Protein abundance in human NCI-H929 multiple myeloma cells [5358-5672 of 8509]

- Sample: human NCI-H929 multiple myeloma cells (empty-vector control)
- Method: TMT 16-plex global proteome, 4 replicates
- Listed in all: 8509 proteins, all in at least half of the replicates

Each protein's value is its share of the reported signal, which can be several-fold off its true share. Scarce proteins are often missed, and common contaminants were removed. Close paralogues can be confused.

5358. GEMIN8  34 ppm
5359. ALG13  34 ppm
5360. IPO13  34 ppm
5361. TXNDC9  34 ppm
5362. SLC25A46  34 ppm
5363. RAD54B  34 ppm
5364. COMMD6  34 ppm
5365. MMTAG2  34 ppm
5366. DAXX  34 ppm
5367. UNC93B1  34 ppm
5368. CMTR2  34 ppm
5369. SEC22A  34 ppm
5370. BRMS1L  34 ppm
5371. NFATC2IP  34 ppm
5372. TRIM38  34 ppm
5373. PHF20L1  34 ppm
5374. CCDC59  34 ppm
5375. LSM8  34 ppm
5376. POLE3  34 ppm
5377. CHCHD1  34 ppm
5378. TFE3  34 ppm
5379. TCHP  34 ppm
5380. KIAA1143  34 ppm
5381. YOD1  34 ppm
5382. TBL1X/TBL1Y  33 ppm
5383. SNUPN  33 ppm
5384. MTFP1  33 ppm
5385. ELF2  33 ppm
5386. KLHDC4  33 ppm
5387. REEP4  33 ppm
5388. RANBP10  33 ppm
5389. FASTKD3  33 ppm
5390. TADA2B  33 ppm
5391. TTC39C  33 ppm
5392. FSD1L  33 ppm
5393. JUNB  33 ppm
5394. SLC25A15  33 ppm
5395. MEAK7  33 ppm
5396. PSMD10  33 ppm
5397. ABHD12  33 ppm
5398. PRPS2  33 ppm
5399. CHDH  33 ppm
5400. DXO  33 ppm
5401. DHRS1  33 ppm
5402. ATP5MJ  33 ppm
5403. C16orf54  33 ppm
5404. ST8SIA4  33 ppm
5405. ST3GAL6  33 ppm
5406. MLLT6  33 ppm
5407. TMEM245  33 ppm
5408. BRMS1  33 ppm
5409. FDX1  33 ppm
5410. LGALSL  33 ppm
5411. ARFIP2  33 ppm
5412. PEX6  33 ppm
5413. MBTD1  33 ppm
5414. TRIM5  33 ppm
5415. TYMS  33 ppm
5416. DCTN5  33 ppm
5417. BUD31  33 ppm
5418. LYSMD1  33 ppm
5419. ASRGL1  33 ppm
5420. MRPL35  33 ppm
5421. ZFYVE1  33 ppm
5422. TPBG  33 ppm
5423. ENGASE  33 ppm
5424. MIEN1  33 ppm
5425. SRD5A3  33 ppm
5426. PANK2  33 ppm
5427. MISP3  33 ppm
5428. MDM2  33 ppm
5429. DCUN1D3  33 ppm
5430. CCNT2  33 ppm
5431. SNAP47  33 ppm
5432. PFDN1  33 ppm
5433. ATXN3  33 ppm
5434. PTTG1/PTTG2/PTTG3P  33 ppm
5435. KAT14  33 ppm
5436. CUL9  33 ppm
5437. FCHO2  33 ppm
5438. MTFMT  33 ppm
5439. ALOX5  33 ppm
5440. TTPAL  33 ppm
5441. PUS10  33 ppm
5442. TRAPPC3  33 ppm
5443. PUDP  33 ppm
5444. ULK3  33 ppm
5445. PNPLA2  33 ppm
5446. SLC39A8  33 ppm
5447. NSMCE1  33 ppm
5448. LCA5  32 ppm
5449. SF3B6  32 ppm
5450. USP30  32 ppm
5451. MED4  32 ppm
5452. NAA80  32 ppm
5453. ZFP36L1  32 ppm
5454. CNTRL  32 ppm
5455. NIPAL3  32 ppm
5456. RLIM  32 ppm
5457. E2F3  32 ppm
5458. MAP2  32 ppm
5459. DPH5  32 ppm
5460. AK6  32 ppm
5461. MED15  32 ppm
5462. SDF2  32 ppm
5463. TPST2  32 ppm
5464. B4GALT7  32 ppm
5465. BLZF1  32 ppm
5466. RPL37A  32 ppm
5467. PPP1R11  32 ppm
5468. MPZL1  32 ppm
5469. PWWP3A  32 ppm
5470. CYLD  32 ppm
5471. CERS5  32 ppm
5472. NCKIPSD  32 ppm
5473. LAMP5  32 ppm
5474. DR1  32 ppm
5475. PTK2  32 ppm
5476. EAPP  32 ppm
5477. PALS1  32 ppm
5478. ZNF646  32 ppm
5479. NISCH  32 ppm
5480. ATG4C  32 ppm
5481. B4GALT1  32 ppm
5482. SLC38A5  32 ppm
5483. PODXL  32 ppm
5484. ERCC6  32 ppm
5485. MFSD6  32 ppm
5486. BRPF3  32 ppm
5487. TATDN2  32 ppm
5488. YY1AP1  32 ppm
5489. MAPKAPK3  32 ppm
5490. GSDMD  32 ppm
5491. WDR4  32 ppm
5492. KIF5A  32 ppm
5493. NGRN  32 ppm
5494. GNPTAB  32 ppm
5495. HSD17B7  32 ppm
5496. PDE4A  32 ppm
5497. GRAMD1A  32 ppm
5498. LTBP1  32 ppm
5499. GGCX  32 ppm
5500. GPATCH2  32 ppm
5501. SP2  32 ppm
5502. EHD3  32 ppm
5503. IFT74  32 ppm
5504. NFU1  32 ppm
5505. C1orf52  32 ppm
5506. MAP4K5  32 ppm
5507. MRPL32  31 ppm
5508. PIAS1  31 ppm
5509. KANSL2  31 ppm
5510. PARP14  31 ppm
5511. PYROXD1  31 ppm
5512. INPP5K  31 ppm
5513. MYO9A  31 ppm
5514. TMEM222  31 ppm
5515. THEM6  31 ppm
5516. RPP25L  31 ppm
5517. SELPLG  31 ppm
5518. MIGA2  31 ppm
5519. APBA3  31 ppm
5520. ELP4  31 ppm
5521. NBDY  31 ppm
5522. CDS2  31 ppm
5523. PHYKPL  31 ppm
5524. WDR20  31 ppm
5525. JAG2  31 ppm
5526. MLYCD  31 ppm
5527. ALG6  31 ppm
5528. SLFN13  31 ppm
5529. CYRIA  31 ppm
5530. SNRPG/SNRPGP15  31 ppm
5531. UBASH3B  31 ppm
5532. POLI  31 ppm
5533. TRIM14  31 ppm
5534. CD99  31 ppm
5535. EPM2AIP1  31 ppm
5536. ADIPOR2  31 ppm
5537. GEMIN2  31 ppm
5538. ABHD6  31 ppm
5539. AFG1L  31 ppm
5540. QNG1  31 ppm
5541. NFYC  31 ppm
5542. GUCY1A1  31 ppm
5543. GPAT4  31 ppm
5544. NDUFB8  31 ppm
5545. ZHX3  31 ppm
5546. FXN  31 ppm
5547. NPTN  31 ppm
5548. FUNDC2  31 ppm
5549. INPP1  31 ppm
5550. CA8  31 ppm
5551. DVL1/DVL1P1  31 ppm
5552. NBR1  31 ppm
5553. PTEN  31 ppm
5554. STXBP5  31 ppm
5555. LRR1  31 ppm
5556. OFD1  31 ppm
5557. CRACD  31 ppm
5558. NSL1  31 ppm
5559. SERINC3  31 ppm
5560. TNFRSF10B  31 ppm
5561. AGMAT  31 ppm
5562. COMMD4  31 ppm
5563. MRPS2  31 ppm
5564. TRPS1  31 ppm
5565. EVI2A  31 ppm
5566. ATXN1L  31 ppm
5567. TAB2  31 ppm
5568. MLC1  31 ppm
5569. EPDR1  30 ppm
5570. GPC1  30 ppm
5571. CHD3  30 ppm
5572. TMEM237  30 ppm
5573. DCTPP1  30 ppm
5574. RNF185  30 ppm
5575. CHMP1A  30 ppm
5576. WDR89  30 ppm
5577. MED10  30 ppm
5578. LRRC42  30 ppm
5579. GPCPD1  30 ppm
5580. FBXL6  30 ppm
5581. TMCO1  30 ppm
5582. AK4  30 ppm
5583. TMSB10  30 ppm
5584. UBXN8  30 ppm
5585. EIPR1  30 ppm
5586. RBKS  30 ppm
5587. EPS8  30 ppm
5588. AHCYL2  30 ppm
5589. COMMD10  30 ppm
5590. ICA1  30 ppm
5591. PMF1  30 ppm
5592. MTHFS  30 ppm
5593. YKT6  30 ppm
5594. ENTPD6  30 ppm
5595. RDH11  30 ppm
5596. BTN2A1  30 ppm
5597. SREBF1  30 ppm
5598. PRR14  30 ppm
5599. ANKRD54  30 ppm
5600. CLN5  30 ppm
5601. ACBD6  30 ppm
5602. ENO3  30 ppm
5603. ANGEL1  30 ppm
5604. CAPG  30 ppm
5605. TTC14  30 ppm
5606. ALCAM  30 ppm
5607. UPRT  30 ppm
5608. MRPL49  30 ppm
5609. TMEM135  30 ppm
5610. DNM3  30 ppm
5611. SMG9  30 ppm
5612. FOXO1  30 ppm
5613. LAD1  30 ppm
5614. VPS54  30 ppm
5615. IFT80/TRIM59  30 ppm
5616. ACTR6  30 ppm
5617. MNX1  30 ppm
5618. CTHRC1  30 ppm
5619. KCMF1  30 ppm
5620. SNRNP27  30 ppm
5621. PLAGL2  30 ppm
5622. CEP164  30 ppm
5623. KDSR  30 ppm
5624. SLC44A2  30 ppm
5625. PGS1  30 ppm
5626. HSP90AB2P  30 ppm
5627. GLRX5  30 ppm
5628. ST3GAL1  30 ppm
5629. IFT27  30 ppm
5630. RBBP8  30 ppm
5631. NDUFA2  30 ppm
5632. ORC6  30 ppm
5633. DENND1B  30 ppm
5634. ARGLU1  30 ppm
5635. INO80D  30 ppm
5636. FGFR1OP2  30 ppm
5637. HEATR5A  30 ppm
5638. PCBD2  30 ppm
5639. NCKAP1L  30 ppm
5640. TXNDC17  30 ppm
5641. DIPK2A  29 ppm
5642. PLD3  29 ppm
5643. SFXN2  29 ppm
5644. ZBTB17  29 ppm
5645. FBXO11  29 ppm
5646. MEMO1  29 ppm
5647. PRDM10  29 ppm
5648. JRKL  29 ppm
5649. CADM1  29 ppm
5650. YAF2  29 ppm
5651. MSRB2  29 ppm
5652. ALS2  29 ppm
5653. SLC27A2  29 ppm
5654. PFKFB2  29 ppm
5655. TCAF1  29 ppm
5656. EMC6  29 ppm
5657. DAPK3  29 ppm
5658. EEF2KMT/FAM86B2/FAM86B1  29 ppm
5659. SEPTIN1  29 ppm
5660. CEP135  29 ppm
5661. FARP1  29 ppm
5662. PNKD  29 ppm
5663. NOL12  29 ppm
5664. BNIP2  29 ppm
5665. RPAP2  29 ppm
5666. MAN2B2  29 ppm
5667. SLC30A6  29 ppm
5668. TMEM263  29 ppm
5669. MKRN1  29 ppm
5670. BMPR2  29 ppm
5671. RNF170  29 ppm
5672. TAF4B  29 ppm